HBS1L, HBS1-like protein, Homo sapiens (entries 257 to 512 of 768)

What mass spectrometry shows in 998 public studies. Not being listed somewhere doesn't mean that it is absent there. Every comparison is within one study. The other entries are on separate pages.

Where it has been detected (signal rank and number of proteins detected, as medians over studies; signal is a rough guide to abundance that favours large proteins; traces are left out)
* vertebra bone marrow  no. 1800 of 5400 (1 study)
* AC16 cells  no. 2000 of 6500 (2 studies, 1900 to 2000)
* DLD-1 cells  no. 1500 of 3800 (9 studies, middle half 1400 to 1600)
* Mast97 cells  no. 2300 of 8700 (1 study)
* glioblastoma cells  no. 2000 of 6800 (4 studies, 1000 to 4100)
* iPSC-derived myoblasts  no. 1900 of 5700 (1 study)
* urothelial cells (Homo sapiens with BK polyomavirus)  no. 2100 of 7500 (1 study)
* SCaBER cells  no. 1800 of 5400 (1 study)
* iPSC-derived cardiac cells  no. 2100 of 6800 (1 study)
* white matter  no. 2100 of 6900 (1 study)
* CD8+ CAR-T cells  no. 2000 of 6400 (1 study)
* HFF-1 cells (Homo sapiens with Monkeypox virus)  no. 1400 of 3000 (1 study)
* THP-1 macrophages  no. 1700 of 4800 (8 studies, middle half 1100 to 2100)
* ME-1 cells  no. 1900 of 5800 (1 study)
* Caco-2 cells  no. 1800 of 5200 (5 studies, 1100 to 2800)
* colon cancer cells  no. 2000 of 6100 (1 study)
* induced regulatory T cells  no. 1500 of 3500 (1 study)
* SK-N-SH cells (Homo sapiens with Severe acute respiratory syndrome coronavirus 2)  no. 1700 of 4600 (1 study)
* Panc 10.05 cells  no. 1900 of 5500 (1 study)
* RCC4 cells  no. 2000 of 6300 (1 study)
* T-REx-293 cells  no. 2200 of 7100 (2 studies, 1600 to 2700)
* AC16 cells (Homo sapiens with Severe acute respiratory syndrome coronavirus 2)  no. 1700 of 4400 (1 study)
* midbrain organoids  no. 2000 of 6300 (1 study)
* Huh7 cells  no. 2200 of 7400 (9 studies, middle half 1400 to 2700)
* B-ALL cells  no. 1100 of 1800 (1 study)
* organotypic epidermis  no. 2100 of 6700 (1 study)
* myoblasts (Homo sapiens with Zika virus)  no. 1500 of 3300 (1 study)
* OCI-AML3 cells  no. 1700 of 4300 (3 studies, 1400 to 2700)
* PNT1A cells  no. 1900 of 5300 (1 study)
* MCF-7 cells  no. 2100 of 6400 (20 studies, middle half 1600 to 2900)
* memory T cells  no. 1900 of 5500 (1 study)
* lung  no. 2500 of 8800 (3 studies, 1900 to 3600)
* MCF10A cells  no. 2000 of 6000 (8 studies, middle half 950 to 2600)
* LP-1 cells  no. 2400 of 8100 (1 study)
* exocrine pancreas parenchyma  no. 1300 of 2500 (1 study)
* RPE1 cells  no. 1600 of 3800 (4 studies, 1000 to 1900)
* meibomian gland carcinoma cells  no. 1600 of 3800 (1 study)
* MCF7 and T47D cells  no. 2300 of 7400 (1 study)
* PC-3 cells  no. 2200 of 6600 (8 studies, middle half 1400 to 3200)
* cancer cell lines  no. 2200 of 6900 (2 studies, 1700 to 2800)
* mammary epithelial and breast cancer cell lines  no. 1800 of 4300 (1 study)
* ARPE-19 cells  no. 2200 of 6600 (2 studies, 1700 to 2600)
* Huh7 xenograft tumor (Homo sapiens with Mus musculus)  no. 1800 of 4400 (1 study)
* Caki-2 cells  no. 1500 of 3300 (1 study)
* KM12SM cells  no. 2200 of 6700 (1 study)
* MUTZ-3 cells  no. 1700 of 4200 (1 study)
* MOLT-16 cells  no. 1600 of 3400 (1 study)
* SUIT-2.028 cells  no. 1100 of 1700 (1 study)
* myoblasts  no. 1600 of 3400 (1 study)
* glioblastoma stem cells  no. 1600 of 3400 (1 study)
* LGG275 astrocytoma cells  no. 2000 of 5300 (1 study)
* platelets  no. 1600 of 3300 (2 studies, 1400 to 1800)
* SW1710 cells  no. 1400 of 2500 (1 study)
* QBI-293 cells  no. 2300 of 7000 (1 study)
* Caki-1 cells  no. 1600 of 3400 (1 study)
* SK-OV-3 cells  no. 1800 of 4400 (4 studies, 1400 to 2500)
* SH-SY5Y cells  no. 2400 of 7500 (13 studies, middle half 2300 to 2800)
* premotor cortex  no. 1700 of 3700 (1 study)
* left ventricle  no. 2200 of 6200 (3 studies, 2000 to 2700)
* OCI cells  no. 1500 of 2900 (1 study)
* A549 cells (Homo sapiens with Influenza A virus)  no. 2300 of 7100 (4 studies, 1100 to 2700)
* ECRF24 cells  no. 1600 of 3300 (1 study)
* U2OS cells  no. 2000 of 5200 (18 studies, middle half 1600 to 2300)
* AGS cells  no. 2200 of 6400 (2 studies, 2100 to 2400)
* KYSE-270 cells  no. 2500 of 8300 (1 study)
* podocytes  no. 1500 of 2900 (1 study)
* BxPC-3 cells  no. 1600 of 3300 (3 studies, 1500 to 1600)
* A549-ACE2 cells (Homo sapiens with Severe acute respiratory syndrome-related coronavirus)  no. 2100 of 5700 (1 study)
* iPSC-derived macrophages  no. 2700 of 9100 (1 study)
* HCC1937 cells  no. 1800 of 4100 (1 study)
* SK-N-BE(2) cells (Homo sapiens with Human alphaherpesvirus 3)  no. 2100 of 5600 (1 study)
* SGBS preadipocytes  no. 1400 of 2600 (1 study)
* HUVEC  no. 2300 of 6500 (5 studies, 1800 to 4000)
* LNCaP cells  no. 2200 of 6100 (6 studies, 1100 to 3700)
* skin fibroblasts  no. 1800 of 4100 (7 studies, 870 to 3100)
* iPSC-derived neurons  no. 2300 of 6800 (6 studies, 1700 to 4600)
* prostate cancer organoids  no. 2400 of 7100 (1 study)
* H9 embryonic stem cells  no. 1900 of 4600 (1 study)
* skeletal muscle  no. 1700 of 3700 (6 studies, 870 to 2400)
* MKL-1 cells (Homo sapiens with Merkel cell polyomavirus)  no. 1800 of 3900 (1 study)
* AsPC-1 cells  no. 2100 of 5300 (2 studies, 1800 to 2400)
* C1R cells  no. 1400 of 2200 (1 study)
* iPSC-derived cortical neurons  no. 2100 of 5500 (2 studies, 1100 to 3200)
* LM3 cells  no. 2100 of 5300 (1 study)
* Huh1 cells  no. 2200 of 5900 (2 studies, 1600 to 2800)
* cultured breast cell line  no. 2400 of 6900 (1 study)
* naive T cells  no. 2100 of 5400 (1 study)
* T cells  no. 1900 of 4400 (5 studies, 1400 to 2300)
* SW48 cells  no. 1700 of 3400 (1 study)
* Tig120 fibroblasts  no. 1700 of 3500 (1 study)
* double-positive cells  no. 2200 of 5800 (1 study)
* RD cells  no. 2500 of 7700 (2 studies, 2100 to 3000)
* Calu-3 cells (Homo sapiens with Severe acute respiratory syndrome coronavirus 2)  no. 2500 of 7400 (4 studies, 2100 to 2800)
* skull bone marrow  no. 1900 of 4300 (1 study)
* Ewing sarcoma xenograft tumors (Homo sapiens with Mus musculus)  no. 2200 of 5600 (1 study)
* neural stem cells  no. 2700 of 8400 (2 studies, 2600 to 2700)
* RPTEC/TERT1 cells  no. 1700 of 3300 (2 studies, 1600 to 1800)
* dermal lymphatic endothelial cells  no. 2000 of 4600 (1 study)
* pelvis bone marrow  no. 2200 of 5500 (1 study)
* KCNR cells  no. 2700 of 8700 (1 study)
* MDA-MB-415 cells  no. 1900 of 4000 (1 study)
* cerebral organoids  no. 2400 of 6800 (5 studies, 1900 to 2800)
* SW1463 cells  no. 2700 of 8600 (1 study)
* KURAMOCHI cells  no. 2100 of 5100 (1 study)
* prostate cancer cells  no. 2900 of 9600 (1 study)
* LS1034 cells  no. 2600 of 7900 (1 study)
* HSB-2 cells  no. 1700 of 3300 (1 study)
* Expi293F cells  no. 1700 of 3400 (1 study)
* LS174T cells  no. 2000 of 4700 (2 studies, 1500 to 2600)
* neurons  no. 2200 of 5800 (1 study)
* LPS141 cells  no. 2400 of 6600 (1 study)
* BT-474 cells  no. 2300 of 5800 (4 studies, 1200 to 2500)
* GAMG cells  no. 2500 of 7000 (2 studies, 1200 to 3800)
* proximal tubular epithelial cells  no. 2400 of 6400 (1 study)
* HPAC cells  no. 2300 of 6100 (1 study)
* H460 cells  no. 2400 of 6500 (1 study)
* nasal mucosa  no. 1900 of 4000 (1 study)
* pancreatic tumor  no. 2700 of 8200 (2 studies, 1700 to 3700)
* heart left ventricle  no. 2500 of 6800 (2 studies, 1500 to 3400)
* MO3.13 cells  no. 1500 of 2600 (2 studies, 1400 to 1700)
* A431/CCKBR cells  no. 1800 of 3500 (1 study)
* pancreatic cancer cells  no. 2500 of 7000 (2 studies, 1700 to 3400)
* Panc-1 cells  no. 2400 of 6200 (6 studies, 1400 to 3400)
* HFF-1 cells  no. 2100 of 4700 (4 studies, 1600 to 2300)
* iPSC-derived cardioids  no. 2000 of 4600 (1 study)
* NCI-H2030 cells  no. 2300 of 5600 (2 studies, 2200 to 2400)
* MNT-1 cells  no. 2300 of 5800 (2 studies, 2100 to 2500)
* coronary artery endothelial cells  no. 2100 of 4800 (2 studies, 1500 to 2700)
* HepG2 cells  no. 2400 of 6000 (20 studies, middle half 1700 to 3000)
* KGN cells  no. 2000 of 4100 (3 studies, 1900 to 2200)
* SW480 and SW620 cells  no. 1900 of 3700 (1 study)
* 451Lu cells  no. 1900 of 4000 (1 study)
* bone marrow stromal stem cells  no. 1900 of 3700 (1 study)
* neural stem cell spheroids  no. 1600 of 2600 (1 study)
* Calu-3 cells  no. 2600 of 7400 (2 studies, 2600 to 2700)
* AML cells  no. 2400 of 6000 (3 studies, 2300 to 3500)
* U251 cells  no. 2300 of 5400 (3 studies, 1400 to 2300)
* HMEC-1 cells  no. 1800 of 3300 (1 study)
* HMC3 cells  no. 2800 of 8100 (2 studies, 1300 to 4300)
* A549 cells (Homo sapiens with Severe acute respiratory syndrome coronavirus 2)  no. 2400 of 6000 (2 studies, 2300 to 2600)
* NLF cells  no. 1900 of 3600 (1 study)
* BE(2)-C cells  no. 2300 of 5400 (2 studies, 1900 to 2700)
* HepAD38 cells  no. 2100 of 4400 (1 study)
* H226 cells  no. 1800 of 3100 (1 study)
* DAOY cells  no. 2400 of 5900 (2 studies, 2300 to 2500)
* NCI-H292 cells  no. 2400 of 6000 (1 study)
* trophoblast stem cells  no. 2300 of 5200 (2 studies, 1700 to 2900)
* bronchial epithelial cells (Homo sapiens with Severe acute respiratory syndrome coronavirus 2)  no. 2300 of 5400 (1 study)
* QH cells  no. 1900 of 3500 (1 study)
* brainstem  no. 2000 of 4000 (1 study)
* HGEK-16 gingival keratinocytes (Homo sapiens with Aggregatibacter aphrophilus)  no. 1800 of 3300 (1 study)
* lung tumor  no. 2600 of 6600 (3 studies, 2300 to 4300)
* pancreatic stellate cells  no. 2100 of 4200 (1 study)
* HGEK-16 gingival keratinocytes  no. 1800 of 3100 (1 study)
* 3D bone model  no. 1800 of 3300 (1 study)
* LOUCY cells  no. 1900 of 3600 (1 study)
* kidney tubulointerstitium  no. 2600 of 6800 (1 study)
* OVCAR-3 cells  no. 3000 of 8700 (2 studies, 2500 to 3400)
* sperm  no. 2600 of 6800 (2 studies, 1900 to 3400)
* left atrium  no. 2300 of 5300 (1 study)
* OECM-1 cells  no. 2600 of 6700 (1 study)
* HGEK-16 gingival keratinocytes (Homo sapiens with Aggregatibacter actinomycetemcomitans)  no. 1800 of 3300 (1 study)
* pluripotent stem cell-derived neurons  no. 2000 of 4100 (1 study)
* trophectoderm stem cells  no. 1800 of 3000 (1 study)
* limbal epithelial stem cells  no. 2100 of 4100 (1 study)
* Caco-2 cells (Homo sapiens with Severe acute respiratory syndrome coronavirus 2)  no. 2300 of 5100 (4 studies, 1800 to 2800)
* WM-266-4 cells  no. 1600 of 2500 (1 study)
* HEL cells  no. 2400 of 5500 (1 study)
* hepatocyte spheroids  no. 1800 of 3100 (2 studies, 1700 to 1900)
* SK-MEL-147 cells  no. 2900 of 8000 (1 study)
* DKFZ-BT66 cells  no. 2500 of 5700 (1 study)
* bronchial epithelial cells (Homo sapiens with Severe acute respiratory syndrome-related coronavirus)  no. 2400 of 5400 (1 study)
* C-28/I2 cells  no. 2000 of 3800 (1 study)
* dermal fibroblasts  no. 2500 of 5700 (9 studies, middle half 1700 to 2800)
* CD4+ T cells  no. 2900 of 7700 (2 studies, 2000 to 3800)
* gastric cancer cell lines  no. 2900 of 7500 (1 study)
* HLE-B3 cells  no. 2200 of 4600 (1 study)
* mobilized peripheral blood CD34+ cells  no. 3000 of 8300 (1 study)
* JeKo-1 cells  no. 2400 of 5500 (1 study)
* iPSC-derived dopaminergic neurons  no. 3100 of 8800 (1 study)
* A549 cells  no. 2700 of 6700 (22 studies, middle half 1900 to 3000)
* CA1 region of hippocampus  no. 2400 of 5300 (1 study)
* KM12 cells  no. 2500 of 5500 (2 studies, 1300 to 3600)
* Purkinje cells  no. 1900 of 3400 (1 study)
* HPAF-II cells  no. 2300 of 4900 (1 study)
* PSN1 cells  no. 3100 of 8900 (1 study)
* SiHa cells (Homo sapiens with Human papillomavirus type 16)  no. 2100 of 3900 (1 study)
* ovarian tumor  no. 2900 of 7300 (3 studies, 2600 to 5700)
* pluripotent stem cells  no. 2500 of 5600 (1 study)
* fibroblasts  no. 2800 of 6800 (5 studies, 830 to 3100)
* MV4-11 cells  no. 2700 of 6300 (6 studies, 1800 to 2800)
* exocrine pancreas  no. 2600 of 5800 (2 studies, 2200 to 2900)
* cytotrophoblast progenitor cells  no. 1800 of 2900 (1 study)
* spleen  no. 1900 of 3200 (1 study)
* iPSC-derived podocytes  no. 2000 of 3400 (1 study)
* intestinal epithelial cell monolayers  no. 2500 of 5500 (1 study)
* granulosa cells  no. 2300 of 4600 (3 studies, 1500 to 2400)
* HGEK-16 gingival keratinocytes (Homo sapiens with Aggregatibacter aphrophilus with Aggregatibacter actinomycetemcomitans)  no. 2000 of 3300 (1 study)
* IMR-32 cells  no. 1900 of 3200 (1 study)
* NT2-D1 cells  no. 2400 of 4800 (1 study)
* ES-2 cells  no. 2400 of 4800 (1 study)
* A431 cells  no. 3000 of 8000 (2 studies, 2000 to 4100)
* OV81.2 cells  no. 2900 of 7200 (1 study)
* thymus  no. 1900 of 3100 (1 study)
* tumor pericytes  no. 2600 of 5600 (1 study)
* right atrium  no. 2500 of 5200 (2 studies, 2300 to 2600)
* A549 cells (Homo sapiens with Influenza B virus)  no. 2500 of 5300 (1 study)
* CD4+ CAR-T cells  no. 2500 of 5100 (1 study)
* H1792 cells  no. 1900 of 2900 (1 study)
* pelvis  no. 2500 of 5400 (1 study)
* SUIT-2 cells  no. 1700 of 2500 (1 study)
* enteroids  no. 2700 of 6300 (1 study)
* H441 cells  no. 3100 of 7700 (2 studies, 2600 to 3500)
* blood neutrophils  no. 2300 of 4400 (2 studies, 2200 to 2500)
* esophagus  no. 2700 of 5900 (2 studies, 2400 to 2900)
* brain microvascular endothelial cells  no. 2400 of 4900 (5 studies, 2100 to 2700)
* bronchial epithelial cells  no. 2400 of 4600 (2 studies)
* articular chondrocytes  no. 3000 of 7200 (1 study)
* SNU-387 cells  no. 2800 of 6300 (2 studies, 2600 to 2900)
* telencephalic organoids  no. 2700 of 5900 (1 study)
* metastatic pancreatic ductal adenocarcinoma tumor  no. 2900 of 7000 (1 study)
* JHOC-5 cells  no. 2900 of 6900 (2 studies, 2500 to 3400)
* pancreatic stroma  no. 2600 of 5300 (1 study)
* glioblastoma tumor  no. 2000 of 3100 (1 study)
* hepatic stellate cells  no. 2800 of 6400 (1 study)
* 22Rv1 cells  no. 2600 of 5600 (6 studies, 980 to 3200)
* cerebral cortex  no. 2600 of 5500 (4 studies, 2000 to 3200)
* dorsolateral prefrontal cortex  no. 1900 of 2800 (1 study)
* breast tumor  no. 2700 of 5800 (2 studies, 2100 to 3300)
* neural progenitor cells  no. 3000 of 7300 (3 studies, 2300 to 3100)
* RPMI-8226 cells  no. 2800 of 6200 (2 studies)
* liver metastasis  no. 3000 of 7000 (1 study)
* iPSC-derived microglia  no. 2900 of 6700 (2 studies, 1900 to 3900)
* tonsil  no. 2500 of 5000 (1 study)
* IMR-90 cells  no. 3100 of 7500 (1 study)
* HD-MB03 cells  no. 2400 of 4300 (2 studies, 2300 to 2400)
* HEK293A cells  no. 2400 of 4400 (1 study)
* hippocampus  no. 2300 of 4200 (3 studies, 2200 to 3600)
* Capan-2 cells  no. 2500 of 4900 (1 study)
* adipose-derived stem cells  no. 2000 of 3100 (1 study)
* iPSC-derived astrocytes  no. 3000 of 6900 (2 studies, 2400 to 3600)
* CHLA-266 cells  no. 1900 of 2700 (1 study)
* EA.hy926 cells  no. 3200 of 7900 (2 studies, 2600 to 3800)
* OKF6/TERT1 cells  no. 2300 of 4100 (1 study)
* CD34+ bone marrow cells  no. 2300 of 4100 (1 study)
* frontal cortex  no. 2200 of 3700 (3 studies, 2100 to 4100)
* skin organoid epidermis  no. 3000 of 7100 (1 study)
* liver sinusoidal endothelial cells  no. 3000 of 6800 (1 study)
* A2780 cells  no. 3100 of 7300 (3 studies, 2500 to 3400)
* SK-N-BE(2)-C cells  no. 2500 of 4700 (1 study)
* monocytes  no. 2300 of 3900 (1 study)
* NCI-H838 cells  no. 2100 of 3100 (1 study)
* keratinocytes  no. 2300 of 4000 (5 studies, 1700 to 3100)
* melanoma  no. 3200 of 7400 (2 studies, 3000 to 3400)
* A375 cells  no. 2900 of 6100 (11 studies, middle half 2100 to 3000)
* vertebra  no. 2800 of 5700 (1 study)